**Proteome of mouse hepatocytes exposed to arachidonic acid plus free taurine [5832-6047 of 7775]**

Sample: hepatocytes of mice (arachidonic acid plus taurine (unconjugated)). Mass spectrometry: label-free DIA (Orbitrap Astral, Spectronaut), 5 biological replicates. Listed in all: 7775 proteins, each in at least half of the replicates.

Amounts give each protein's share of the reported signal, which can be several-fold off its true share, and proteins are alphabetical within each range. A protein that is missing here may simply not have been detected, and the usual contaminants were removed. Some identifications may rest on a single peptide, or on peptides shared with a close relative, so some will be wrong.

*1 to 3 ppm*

| gene | description |
| --- | --- |
| Abhd17c | Alpha/beta hydrolase domain-containing protein 17C |
| Aftph | Aftiphilin |
| Aktip | AKT-interacting protein |
| Aldh3b1 | Aldehyde dehydrogenase family 3 member B1 |
| Ankh | Mineralization regulator ANKH |
| Anxa1 | Annexin A1 |
| Ap5b1 | AP-5 complex subunit beta-1 |
| Aplp2 | Amyloid beta precursor like protein 2 |
| App | Amyloid-beta precursor protein |
| Arhgef19 | Rho guanine nucleotide exchange factor 19 |
| Arhgef5 | Rho guanine nucleotide exchange factor 5 |
| Arl6ip4 | ADP-ribosylation factor-like protein 6-interacting protein 4 |
| Atp13a3 | Polyamine-transporting ATPase 13A3 |
| Atraid | All-trans retinoic acid-induced differentiation factor |
| Atxn1 | Ataxin-1 |
| Bach1 | Transcription regulator protein BACH1 |
| Bbx | HMG box transcription factor BBX |
| Bloc1s4 | Biogenesis of lysosome-related organelles complex 1 subunit 4 |
| Bola2 | BolA-like protein 2 |
| Bptf | Bromodomain PHD finger transcription factor |
| Cables2 | CDK5 and ABL1 enzyme substrate 2 |
| Cacng2 | Voltage-dependent calcium channel gamma-2 subunit |
| Cacul1 | CDK2-associated and cullin domain-containing protein 1 |
| Card6 | Caspase recruitment domain family, member 6 |
| Carm1 | Histone-arginine methyltransferase CARM1 |
| Cdc23 | Cell division cycle protein 23 homolog |
| Cdc27 | Cell division cycle protein 27 homolog |
| Cetn2 | Centrin-2 |
| Cic | Protein capicua homolog |
| Clca3a1 | Calcium-activated chloride channel regulator 3A-1 |
| Clns1a | Methylosome subunit pICln |
| COA4 | Cytochrome c oxidase assembly factor 4 homolog, mitochondrial |
| Coro2b | Coronin-2B |
| Cpeb4 | Cytoplasmic polyadenylation element-binding protein 4 |
| Cxcl9 | C-X-C motif chemokine 9 |
| Cxxc1 | CXXC-type zinc finger protein 1 |
| Dapk2 | Death-associated protein kinase 2 |
| Dctn6 | Dynactin subunit 6 |
| Dctpp1 | dCTP pyrophosphatase 1 |
| Dcun1d3 | DCN1-like protein 3 |
| Dennd11 | DENN domain-containing protein 11 |
| Dennd2d | DENN domain-containing protein 2D |
| Dhx32 | Putative pre-mRNA-splicing factor ATP-dependent RNA helicase DHX32 |
| Dis3l2 | DIS3-like exonuclease 2 |
| Dlgap4 | Disks large-associated protein 4 |
| Dock8 | Dedicator of cytokinesis protein 8 |
| Dtd1 | D-aminoacyl-tRNA deacylase 1 |
| Dtd2 | D-aminoacyl-tRNA deacylase 2 |
| Ehmt1 | Histone-lysine N-methyltransferase EHMT1 |
| Eif2ak3 | Eukaryotic translation initiation factor 2-alpha kinase 3 |
| Engase | Cytosolic endo-beta-N-acetylglucosaminidase |
| Entpd6 | Ectonucleoside triphosphate diphosphohydrolase 6 |
| Extl2 | Exostosin-like 2 |
| F11 | Coagulation factor XI |
| F12 | Coagulation factor XII |
| Fcsk | L-fucose kinase |
| Fen1 | Flap endonuclease 1 |
| Fermt3 | Fermitin family homolog 3 |
| Fgd6 | FYVE, RhoGEF and PH domain-containing protein 6 |
| Galnt4 | Polypeptide N-acetylgalactosaminyltransferase 4 |
| Gcnt4 | Beta-1,3-galactosyl-O-glycosyl-glycoprotein beta-1,6-N-acetylglucosaminyltransferase 4 |
| Git1 | ARF GTPase-activating protein GIT1 |
| Gm55359 | Predicted gene, 55359 |
| Gng2 | Guanine nucleotide-binding protein G(I)/G(S)/G(O) subunit gamma-2 |
| Gsk3a | Glycogen synthase kinase-3 alpha |
| Heatr5a | HEAT repeat-containing protein 5A |
| Heatr5b | HEAT repeat-containing protein 5B |
| Herpud2 | Homocysteine-responsive endoplasmic reticulum-resident ubiquitin-like domain member 2 protein |
| Hikeshi | Protein Hikeshi |
| Idua | Alpha-L-iduronidase |
| Igf1 | Insulin-like growth factor 1 |
| Igkv19-93 | Immunoglobulin kappa chain variable 19-93 |
| Igkv6-32 | Immunoglobulin kappa variable 6-32 |
| Il16 | Pro-interleukin-16 |
| Ilrun | Protein ILRUN |
| Inpp5d | Phosphatidylinositol 3,4,5-trisphosphate 5-phosphatase 1 |
| Inpp5k | Inositol polyphosphate 5-phosphatase K |
| Irgq | Immunity-related GTPase family Q protein |
| Itgam | Integrin alpha-M |
| Jmjd8 | JmjC domain-containing protein 8 |
| Kank3 | KN motif and ankyrin repeat domain-containing protein 3 |
| Kdelr1 | ER lumen protein-retaining receptor 1 |
| Kdm5b | Lysine-specific demethylase 5B |
| Kiaa0319l | Dyslexia-associated protein KIAA0319-like protein |
| Kidins220 | Kinase D-interacting substrate 220 |
| Kptn | KICSTOR complex protein kaptin |
| Kxd1 | KxDL motif-containing protein 1 |
| Lamc1 | Laminin subunit gamma-1 |
| Lipf | Gastric triacylglycerol lipase |
| Lipo3 | Lipase |
| Lrrc3 | Leucine-rich repeat-containing protein 3 |
| Ltv1 | Protein LTV1 homolog |
| Lurap1l | Leucine rich adaptor protein 1-like |
| Luzp1 | Leucine zipper protein 1 |
| Mad2l1bp | MAD2L1-binding protein |
| Map3k2 | Mitogen-activated protein kinase kinase kinase 2 |
| Map3k5 | Mitogen-activated protein kinase kinase kinase 5 |
| Mapk9 | Mitogen-activated protein kinase 9 |
| Marcksl1 | MARCKS-related protein |
| Mdc1 | Mediator of DNA damage checkpoint protein 1 |
| Med25 | Mediator of RNA polymerase II transcription subunit 25 |
| Med8 | Mediator of RNA polymerase II transcription subunit 8 |
| Mettl13 | eEF1A lysine and N-terminal methyltransferase |
| Mgrn1 | E3 ubiquitin-protein ligase MGRN1 |
| Mon1a | Vacuolar fusion protein MON1 homolog A |
| Mpi | Mannose-6-phosphate isomerase |
| Mtmr2 | Phosphatidylinositol-3,5-bisphosphate 3-phosphatase MTMR2 |
| Mvb12a | Multivesicular body subunit 12A |
| Myo7a | Unconventional myosin-VIIa |
| Naa12 | N-terminal amino-acid N(alpha)-acetyltransferase NatA |
| Naa16 | N-alpha-acetyltransferase 16, NatA auxiliary subunit |
| Naa20 | N-alpha-acetyltransferase 20 |
| Nckipsd | NCK-interacting protein with SH3 domain |
| Nfkbib | NF-kappa-B inhibitor beta |
| Nid1 | Nidogen-1 |
| Nle1 | Notchless protein homolog 1 |
| Nrbf2 | Nuclear receptor-binding factor 2 |
| Nsrp1 | Nuclear speckle splicing regulatory protein 1 |
| Nudt16l1 | Tudor-interacting repair regulator protein |
| Optn | Optineurin |
| Oxr1 | Oxidation resistance protein 1 |
| Patl1 | Protein PAT1 homolog 1 |
| Pcdh1 | Protocadherin 1 |
| Pcif1 | mRNA (2'-O-methyladenosine-N(6)-)-methyltransferase |
| Pdpk1 | 3-phosphoinositide-dependent protein kinase 1 |
| Pdss1 | All trans-polyprenyl-diphosphate synthase PDSS1 |
| Pglyrp2 | N-acetylmuramoyl-L-alanine amidase |
| Pi4kb | Phosphatidylinositol 4-kinase beta |
| Pigx | GPI alpha-1,4-mannosyltransferase I, stabilizing subunit |
| Pikfyve | 1-phosphatidylinositol 3-phosphate 5-kinase |
| Plaur | Urokinase plasminogen activator surface receptor |
| Plcb1 | 1-phosphatidylinositol 4,5-bisphosphate phosphodiesterase beta-1 |
| Plscr4 | Phospholipid scramblase 4 |
| Polr3a | DNA-directed RNA polymerase subunit |
| Polr3e | DNA-directed RNA polymerase III subunit RPC5 |
| Pop4 | Ribonuclease P protein subunit p29 |
| Pou2f1 | POU domain, class 2, transcription factor 1 |
| Ppp1r3b | Protein phosphatase 1 regulatory subunit 3B |
| Prkag2 | 5'-AMP-activated protein kinase subunit gamma-2 |
| Psenen | Gamma-secretase subunit PEN-2 |
| Ptgis | Prostacyclin synthase |
| Q9D8L0 | Uncharacterized protein C11orf52 homolog |
| Q9D9H8 | Mitochondrial protein C2orf69 homolog |
| Qtrt1 | Queuine tRNA-ribosyltransferase catalytic subunit 1 |
| Rabgap1 | Rab GTPase-activating protein 1 |
| Rabgef1 | Rab5 GDP/GTP exchange factor |
| Rap1gds1 | Rap1 GTPase-GDP dissociation stimulator 1 |
| Rapgef2 | Rap guanine nucleotide exchange factor 2 |
| Rbmx2 | RNA-binding motif protein, X-linked 2 |
| Renbp | N-acylglucosamine 2-epimerase |
| Rfx5 | DNA-binding protein Rfx5 |
| Rhbdd2 | Rhomboid domain-containing protein 2 |
| Rmnd5a | E3 ubiquitin-protein ligase RMND5A |
| Rnf7 | RING-box protein 2 |
| Rnpc3 | RNA-binding region-containing protein 3 |
| Rpe | Ribulose-phosphate 3-epimerase |
| Rps6ka1 | Ribosomal protein S6 kinase alpha-1 |
| Rps6kb1 | Ribosomal protein S6 kinase beta-1 |
| Rps6kb2 | Ribosomal protein S6 kinase beta-2 |
| Rrm1 | Ribonucleoside-diphosphate reductase large subunit |
| Rtp3 | Receptor-transporting protein 3 |
| Samd8 | Sphingomyelin synthase-related protein 1 |
| Scaf4 | SR-related and CTD-associated factor 4 |
| Sipa1 | Signal-induced proliferation-associated protein 1 |
| Sirt7 | NAD-dependent protein deacetylase sirtuin-7 |
| Slc22a4 | Solute carrier family 22 member 4 |
| Slc45a3 | Solute carrier family 45 member 3 |
| Slc4a2 | Anion exchange protein 2 |
| Smad4 | Mothers against decapentaplegic homolog 4 |
| Smpd1 | Sphingomyelin phosphodiesterase |
| Snx30 | Sorting nexin-30 |
| Sra1 | Steroid receptor RNA activator 1 |
| Srgn | Serglycin |
| Sting1 | Stimulator of interferon genes protein |
| Stxbp5 | Syntaxin-binding protein 5 |
| Tbc1d23 | TBC1 domain family member 23 |
| Tbl1x | F-box-like/WD repeat-containing protein TBL1X |
| Tgfbr1 | TGF-beta receptor type-1 |
| Thg1l | Probable tRNA(His) guanylyltransferase |
| Tmcc2 | Transmembrane and coiled-coil domains protein 2 |
| Tmem161a | Transmembrane protein 161A |
| Tmem192 | Transmembrane protein 192 |
| Tmem234 | Transmembrane protein 234 |
| Tmem59 | Transmembrane protein 59 |
| Trappc9 | Trafficking protein particle complex subunit 9 |
| Trim24 | Transcription intermediary factor 1-alpha |
| Trio | Triple functional domain protein |
| Trub2 | Pseudouridylate synthase TRUB2, mitochondrial |
| Tsen34 | tRNA-splicing endonuclease subunit Sen34 |
| Ttc1 | Tetratricopeptide repeat protein 1 |
| Ttc14 | Tetratricopeptide repeat protein 14 |
| Twnk | Twinkle mtDNA helicase |
| Ube2e1 | Ubiquitin-conjugating enzyme E2 E1 |
| Ube2f | NEDD8-conjugating enzyme UBE2F |
| Ube2r2 | Ubiquitin-conjugating enzyme E2 R2 |
| Ublcp1 | Ubiquitin-like domain-containing CTD phosphatase 1 |
| Ubxn7 | UBX domain-containing protein 7 |
| Upf3b | UPF3 regulator of nonsense transcripts homolog B (yeast) |
| Usf1 | Upstream stimulatory factor 1 |
| Usp34 | Ubiquitin carboxyl-terminal hydrolase 34 |
| Usp36 | Ubiquitin carboxyl-terminal hydrolase 36 |
| Vps54 | Vacuolar protein sorting-associated protein 54 |
| Wbp4 | WW domain-binding protein 4 |
| Wdr6 | tRNA (34-2'-O)-methyltransferase regulator WDR6 |
| Wdr7 | WD repeat-containing protein 7 |
| Wdr70 | WD repeat-containing protein 70 |
| Wdr77 | Methylosome protein WDR77 |
| Wfdc21 | Protein Wfdc21 |
| Wrap53 | Telomerase Cajal body protein 1 |
| Xaf1 | XIAP-associated factor 1 |
| Zbtb43 | Zinc finger and BTB domain-containing protein 43 |
| Zfp384 | Zinc finger protein 384 |
| Zfp512b | Zinc finger protein 512B |
| Zmym2 | Zinc finger MYM-type protein 2 |
| Zmynd11 | Zinc finger MYND domain-containing protein 11 |
| Zswim8 | Zinc finger SWIM domain-containing protein 8 |